**Plasmodium falciparum PF3D7_1148000 Serine/threonine protein kinase, putative [Q8IHP1]**

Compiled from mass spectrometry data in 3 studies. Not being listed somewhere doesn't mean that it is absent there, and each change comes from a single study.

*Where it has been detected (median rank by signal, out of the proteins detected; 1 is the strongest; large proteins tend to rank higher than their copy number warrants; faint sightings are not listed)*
• gametocytes  #1100 of 4300 (1 study)
• cultured cells  #1700 of 3800 (2 studies, 1500 to 1800)
• asexual blood stage (Plasmodium falciparum with Homo sapiens)  #2300 of 5900 (1 study)